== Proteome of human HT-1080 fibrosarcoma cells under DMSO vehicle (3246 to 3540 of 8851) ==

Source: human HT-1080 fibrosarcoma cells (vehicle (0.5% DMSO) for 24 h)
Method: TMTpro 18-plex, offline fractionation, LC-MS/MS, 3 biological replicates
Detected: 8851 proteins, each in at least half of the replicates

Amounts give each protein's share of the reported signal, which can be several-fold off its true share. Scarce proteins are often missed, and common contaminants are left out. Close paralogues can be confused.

gene name	name	abundance (ppm)
GDAP2	Ganglioside-induced differentiation-associated protein 2	40
LDAH	Isoform of Q9H6V9, Lipid droplet-associated hydrolase	40
NECTIN2	Nectin-2	40
DLGAP5	Disks large-associated protein 5	40
CHMP2B	Charged multivesicular body protein 2b	40
SLC25A15	Mitochondrial ornithine transporter 1	40
RPA3	Replication protein A 14 kDa subunit	40
ETS1	Protein C-ets-1	40
TRAPPC4	Trafficking protein particle complex subunit 4	40
PC	Pyruvate carboxylase, mitochondrial	40
GNL1	Guanine nucleotide-binding protein-like 1	40
TTC19	Tetratricopeptide repeat protein 19, mitochondrial	40
ZNF800	Zinc finger protein 800	40
EGLN1	Egl nine homolog 1	40
GPRC5A	Retinoic acid-induced protein 3	40
UPF3B	Regulator of nonsense transcripts 3B	39
NDUFB5	Isoform of O43674, NADH dehydrogenase [ubiquinone] 1 beta subcomplex subunit 5, mitochondrial	39
POLR1F	DNA-directed RNA polymerase I subunit RPA43	39
ANKRD54	Ankyrin repeat domain-containing protein 54	39
PLEKHA2	Pleckstrin homology domain-containing family A member 2	39
SUGP1	SURP and G-patch domain-containing protein 1	39
PTMS	Parathymosin	39
AARSD1	Alanyl-tRNA editing protein Aarsd1	39
TMEM11	Transmembrane protein 11, mitochondrial	39
FHIP2A	FHF complex subunit HOOK interacting protein 2A	39
DHX8	ATP-dependent RNA helicase DHX8	39
YIPF5	Protein YIPF5	39
TTI2	TELO2-interacting protein 2	39
NDUFAF3	NADH dehydrogenase [ubiquinone] 1 alpha subcomplex assembly factor 3	39
SCAMP2	Secretory carrier-associated membrane protein 2	39
MIPEP	Mitochondrial intermediate peptidase	39
SVIL	Supervillin	39
ABI1	Isoform of Q8IZP0, Abl interactor 1	39
POLR3D	DNA-directed RNA polymerase III subunit RPC4	39
MICOS10	MICOS complex subunit MIC10	39
UBE2S	Ubiquitin-conjugating enzyme E2 S	39
TRIM56	E3 ubiquitin-protein ligase TRIM56	39
CCNY	Cyclin-Y	39
ASAP1	Arf-GAP with SH3 domain, ANK repeat and PH domain-containing protein 1	39
NDE1	Nuclear distribution protein nudE homolog 1	39
ZBTB11	Zinc finger and BTB domain-containing protein 11	39
MTR	Methionine synthase	39
NKTR	NK-tumor recognition protein	39
QPCTL	Glutaminyl-peptide cyclotransferase-like protein	39
MED14	Mediator of RNA polymerase II transcription subunit 14	39
TAP2	Isoform of Q03519, ABC-type antigen peptide transporter	39
MAP1LC3B2	Microtubule-associated protein 1 light chain 3 beta 2	39
DUSP3	Dual specificity protein phosphatase 3	39
BCCIP	BRCA2 and CDKN1A-interacting protein	39
MRPL4	Large ribosomal subunit protein uL4m	39
HDAC3	Histone deacetylase 3	39
GFM2	Ribosome-releasing factor 2, mitochondrial	39
SBF1	Myotubularin-related protein 5	39
TNFRSF10B	Tumor necrosis factor receptor superfamily member 10B	39
TUT1	Speckle targeted PIP5K1A-regulated poly(A) polymerase	39
UBE2H	Ubiquitin-conjugating enzyme E2 H	38
XRCC4	DNA repair protein XRCC4	38
TACC2	Isoform of O95359, Transforming acidic coiled-coil containing protein 2	38
MRPL10	Large ribosomal subunit protein uL10m	38
HOMER3	Homer protein homolog 3	38
OARD1	ADP-ribose glycohydrolase OARD1	38
IMPACT	Isoform of Q9P2X3, Protein IMPACT	38
ZFYVE16	Zinc finger FYVE domain-containing protein 16	38
ATG5	Autophagy protein 5	38
PSMB8	Proteasome subunit beta type-8	38
RWDD4	RWD domain-containing protein 4	38
DERL1	Derlin-1	38
PREPL	Prolyl endopeptidase-like	38
COIL	Coilin	38
TAX1BP1	Isoform of Q86VP1, Tax1 binding protein 1	38
ZEB1	Zinc finger E-box-binding homeobox 1	38
TNPO2	Transportin-2	38
APLP2	Amyloid beta precursor like protein 2	38
GOLM2	Protein GOLM2	38
ATP11C	Isoform of Q8NB49, Phospholipid-transporting ATPase	38
ZNF280C	Zinc finger protein 280C	38
DERA	Deoxyribose-phosphate aldolase	38
ECSIT	Evolutionarily conserved signaling intermediate in Toll pathway, mitochondrial	38
SDCBP	Syntenin-1	38
TJAP1	Tight junction-associated protein 1	38
CCNT1	Cyclin-T1	38
APPL2	DCC-interacting protein 13-beta	38
PPIC	Peptidyl-prolyl cis-trans isomerase C	38
ZDHHC5	Palmitoyltransferase ZDHHC5	38
MCCC1	Methylcrotonoyl-CoA carboxylase subunit alpha, mitochondrial	38
GFUS	GDP-L-fucose synthase	38
MSI2	RNA-binding protein Musashi homolog 2	38
EHBP1	EH domain-binding protein 1	38
MRPS18B	Small ribosomal subunit protein mS40	37
RNF31	E3 ubiquitin-protein ligase RNF31	37
STC1	Stanniocalcin-1	37
NDUFB6	NADH dehydrogenase [ubiquinone] 1 beta subcomplex subunit 6	37
LUC7L	Putative RNA-binding protein Luc7-like 1	37
INTS5	Integrator complex subunit 5	37
RAB11FIP5	Isoform of Q9BXF6, RAB11 family interacting protein 5	37
CEP97	Centrosomal protein of 97 kDa	37
ZNF207	Isoform of O43670, Zinc finger protein 207	37
DPCD	Protein DPCD	37
TBC1D5	TBC1 domain family member 5	37
ANKRD11	Ankyrin repeat domain-containing protein 11	37
IRGQ	Immunity-related GTPase family Q protein	37
LSM1	U6 snRNA-associated Sm-like protein LSm1	37
K7EP35	readthrough, NADH dehydrogenase [ubiquinone] 1 alpha subcomplex subunit 11	37
ARID2	AT-rich interactive domain-containing protein 2	37
TRIM24	Transcription intermediary factor 1-alpha	37
FUNDC2	FUN14 domain-containing protein 2	37
YES1	Isoform of P07947, Tyrosine-protein kinase	37
SELENOK	Selenoprotein K	37
TENM2	Teneurin-2	37
UGCG	Ceramide glucosyltransferase	37
PLEKHO2	Pleckstrin homology domain-containing family O member 2	37
RPUSD2	Pseudouridylate synthase RPUSD2	37
KCNAB2	Voltage-gated potassium channel subunit beta-2	37
NARS2	Asparaginyl-tRNA synthetase	37
RNF14	E3 ubiquitin-protein ligase RNF14	37
TRIM3	Tripartite motif-containing protein 3	37
ERG28	Ergosterol biosynthetic protein 28 homolog	37
TRAF2	TNF receptor-associated factor 2	37
SERPINE2	Glia-derived nexin	37
KAT7	Histone acetyltransferase KAT7	37
SAMD9	Sterile alpha motif domain-containing protein 9	37
MPDZ	Multiple PDZ domain protein	37
GRK2	Beta-adrenergic receptor kinase 1	37
DHCR24	Delta(24)-sterol reductase	37
HELLS	Isoform of Q9NRZ9, Helicase, lymphoid specific	37
MRPS33	Small ribosomal subunit protein mS33	37
CCDC91	Coiled-coil domain-containing protein 91	37
POLR2J3	Isoform of Q9H1A7, RNA polymerase II subunit J3	37
ATP13A3	Isoform of Q9H7F0, ATPase 13A3	37
CDKAL1	Threonylcarbamoyladenosine tRNA methylthiotransferase	37
SYNRG	Synergin gamma	37
MPI	Mannose-6-phosphate isomerase	36
FBN1	Fibrillin-1	36
ASCC1	Activating signal cointegrator 1 complex subunit 1	36
MTCL2	Microtubule cross-linking factor 2	36
TRAPPC11	Trafficking protein particle complex subunit 11	36
PRC1	Protein regulator of cytokinesis 1	36
FAHD2A	Oxaloacetate tautomerase FAHD2A, mitochondrial	36
ABCB7	Isoform of O75027, ATP binding cassette subfamily B member 7	36
TMEM106B	Transmembrane protein 106B	36
ZNF592	Zinc finger protein 592	36
CPNE2	Copine-2	36
IWS1	Protein IWS1 homolog	36
TENT4B	Isoform of Q8NDF8, Terminal nucleotidyltransferase 4B	36
EZH2	Histone-lysine N-methyltransferase EZH2	36
YARS2	Tyrosine--tRNA ligase, mitochondrial	36
DHFR	Dihydrofolate reductase	36
VPS28	Vacuolar protein sorting-associated protein 28 homolog	36
NOP53	Ribosome biogenesis protein NOP53	36
VPS51	Vacuolar protein sorting-associated protein 51 homolog	36
SPG21	Maspardin	36
GCLC	Glutamate--cysteine ligase catalytic subunit	36
GOPC	Golgi-associated PDZ and coiled-coil motif-containing protein	36
CHST14	Carbohydrate sulfotransferase 14	36
SCYL2	Isoform of Q6P3W7, SCY1 like pseudokinase 2	36
CNOT2	CCR4-NOT transcription complex subunit 2	36
QDPR	Dihydropteridine reductase	36
FRMD4A	Isoform of Q9P2Q2, FERM domain containing 4A	36
EIF3G	Isoform of O75821, Eukaryotic translation initiation factor 3 subunit G	36
FMNL3	Formin-like protein 3	36
PGGT1B	Geranylgeranyl transferase type-1 subunit beta	36
VEZT	Vezatin	36
MRPL48	Large ribosomal subunit protein mL48	36
SETDB1	Isoform of Q15047, SET domain bifurcated histone lysine methyltransferase 1	36
FOSL1	Fos-related antigen 1	36
TRMT61A	tRNA (adenine(58)-N(1))-methyltransferase catalytic subunit TRMT61A	36
CYP20A1	Isoform of Q6UW02, Cytochrome P450 family 20 subfamily A member 1	36
VARS2	Isoform of Q5ST30, valine--tRNA ligase	36
ARHGAP12	Rho GTPase-activating protein 12	36
PRSS23	Serine protease 23	36
UBFD1	Ubiquitin domain-containing protein UBFD1	35
PEX11B	Peroxisomal membrane protein 11B	35
HMGCR	3-hydroxy-3-methylglutaryl-coenzyme A reductase	35
TRIAP1	TP53-regulated inhibitor of apoptosis 1	35
PTK7	Inactive tyrosine-protein kinase 7	35
LYRM4	LYR motif-containing protein 4	35
ETFDH	Electron transfer flavoprotein-ubiquinone oxidoreductase, mitochondrial	35
INTS10	Integrator complex subunit 10	35
KATNA1	Katanin p60 ATPase-containing subunit A1	35
NEK9	Isoform of Q8TD19, NIMA related kinase 9	35
CANT1	Soluble calcium-activated nucleotidase 1	35
ALG8	Isoform of Q9BVK2, Alpha-1,3-glucosyltransferase	35
KNL1	Outer kinetochore KNL1 complex subunit KNL1	35
POLR3E	DNA-directed RNA polymerase III subunit RPC5	35
FBXO7	F-box only protein 7	35
UBE2Q1	Ubiquitin-conjugating enzyme E2 Q1	35
RIPK1	Receptor-interacting serine/threonine-protein kinase 1	35
BRD3	Bromodomain-containing protein 3	35
CBX8	Chromobox protein homolog 8	35
PROSER2	Proline and serine-rich protein 2	35
PRKAR2B	cAMP-dependent protein kinase type II-beta regulatory subunit	35
KIF20A	Kinesin-like protein KIF20A	35
SSR3	Translocon-associated protein subunit gamma	35
SLBP	Isoform of Q14493, Stem-loop binding protein	35
COX20	Cytochrome c oxidase assembly protein COX20, mitochondrial	35
BID	BH3-interacting domain death agonist	35
GATB	Glutamyl-tRNA(Gln) amidotransferase subunit B, mitochondrial	35
MT1E	Metallothionein-1E	35
TRIM11	E3 ubiquitin-protein ligase TRIM11	35
GNE	Bifunctional UDP-N-acetylglucosamine 2-epimerase/N-acetylmannosamine kinase	35
ABHD12	Lysophosphatidylserine lipase ABHD12	35
DOP1B	Protein DOP1B	35
TMEM209	Transmembrane protein 209	35
SCLY	Isoform of Q96I15, Selenocysteine lyase	35
POLA2	DNA polymerase alpha subunit B	35
JMJD6	Bifunctional arginine demethylase and lysyl-hydroxylase JMJD6	35
KIRREL1	Kin of IRRE-like protein 1	35
CFAP20	Cilia- and flagella-associated protein 20	35
RASA3	Ras GTPase-activating protein 3	35
MRPL32	Large ribosomal subunit protein bL32m	35
TAP1	Isoform of Q03518, ABC-type antigen peptide transporter	34
GID8	Glucose-induced degradation protein 8 homolog	34
MCM3AP	Germinal-center associated nuclear protein	34
SRPK2	SRSF protein kinase 2	34
COMMD4	COMM domain-containing protein 4	34
PITPNA	Phosphatidylinositol transfer protein alpha isoform	34
PPP1R26	Protein phosphatase 1 regulatory subunit 26	34
NDRG3	Protein NDRG3	34
POM121	Nuclear envelope pore membrane protein POM 121	34
LSM14B	Protein LSM14 homolog B	34
PTPN9	Tyrosine-protein phosphatase non-receptor type 9	34
SAMD1	Sterile alpha motif domain-containing protein 1	34
GCC1	GRIP and coiled-coil domain-containing protein 1	34
RBCK1	Isoform of Q9BYM8, RanBP-type and C3HC4-type zinc finger-containing protein 1	34
SDF2	Stromal cell-derived factor 2	34
INPP5B	Type II inositol 1,4,5-trisphosphate 5-phosphatase	34
RLIG1	RNA ligase 1	34
CDYL	Chromodomain Y-like protein	34
RCN3	Reticulocalbin-3	34
ARFIP2	Arfaptin-2	34
AGL	Glycogen debranching enzyme	34
EMC2	ER membrane protein complex subunit 2	34
CEP170B	Centrosomal protein of 170 kDa protein B	34
PLSCR1	Phospholipid scramblase 1	34
STK38	Serine/threonine-protein kinase 38	34
POLR2I	DNA-directed RNA polymerase II subunit RPB9	34
MFSD1	Lysosomal dipeptide transporter MFSD1	34
GOLPH3	Golgi phosphoprotein 3	34
ERCC5	DNA excision repair protein ERCC-5	34
ATP6AP2	Renin receptor	34
SP1	Transcription factor Sp1	34
MED16	Mediator of RNA polymerase II transcription subunit 16	34
CHRAC1	Chromatin accessibility complex protein 1	34
KAT6A	Histone acetyltransferase KAT6A	34
DYNLT1	Dynein light chain Tctex-type 1	34
PTPN2	Tyrosine-protein phosphatase non-receptor type 2	34
RHOT1	Mitochondrial Rho GTPase 1	34
WDR89	WD repeat-containing protein 89	34
PTRH2	Isoform of Q9Y3E5, aminoacyl-tRNA hydrolase	34
TGFBRAP1	Transforming growth factor-beta receptor-associated protein 1	34
CXXC1	CXXC-type zinc finger protein 1	34
RUFY2	RUN and FYVE domain-containing protein 2	34
FAS	Isoform of P25445, Tumor necrosis factor receptor superfamily member 6	34
QRSL1	Glutamyl-tRNA(Gln) amidotransferase subunit A, mitochondrial	34
FIBP	Acidic fibroblast growth factor intracellular-binding protein	34
GABPB1	GA-binding protein subunit beta-1	34
ARPP19	Isoform of P56211, cAMP regulated phosphoprotein 19	33
NGLY1	Peptide-N(4)-(N-acetyl-beta-glucosaminyl)asparagine amidase	33
RAB34	Ras-related protein Rab-34	33
ATXN7L3B	Ataxin-7-like protein 3B	33
NSMCE3	Non-structural maintenance of chromosomes element 3 homolog	33
ANTXR1	Anthrax toxin receptor 1	33
ANAPC5	Anaphase-promoting complex subunit 5	33
SLC25A17	Peroxisomal membrane protein PMP34	33
JUND	Transcription factor JunD	33
TSPAN31	Tetraspanin-31	33
ITPR2	Inositol 1,4,5-trisphosphate-gated calcium channel ITPR2	33
AMIGO2	Amphoterin-induced protein 2	33
BIRC5	Baculoviral IAP repeat-containing protein 5	33
TMEM179B	Transmembrane protein 179B	33
UTP23	rRNA-processing protein UTP23 homolog	33
GPN1	GPN-loop GTPase 1	33
ARL3	ADP-ribosylation factor-like protein 3	33
GOLT1B	Vesicle transport protein GOT1B	33
SLX9	Ribosome biogenesis protein SLX9 homolog	33
DNAJC1	DnaJ homolog subfamily C member 1	33
NIT1	Deaminated glutathione amidase	33
VPS39	Vam6/Vps39-like protein	33
SHC1	SHC-transforming protein 1	33
MAPKAPK2	MAP kinase-activated protein kinase 2	33
EXT2	Exostosin-2	33
PTP4A1	Protein tyrosine phosphatase type IVA 1	33
RBFOX2	RNA binding protein fox-1 homolog 2	33
ITGB3	Integrin beta-3	33
LOXL3	Lysyl oxidase homolog 3	33
FCHO2	F-BAR domain only protein 2	33
LLPH	Protein LLP homolog	33
TRABD	Isoform of Q9H4I3, TraB domain containing	33
YTHDC2	3'-5' RNA helicase YTHDC2	33
VPS13A	Intermembrane lipid transfer protein VPS13A	33
NFYC	Nuclear transcription factor Y subunit gamma	33
TMX4	Thioredoxin-related transmembrane protein 4	33
LYPLAL1	Lysophospholipase-like protein 1	33
SUMF1	Formylglycine-generating enzyme	33
EPG5	Ectopic P granules protein 5 homolog	33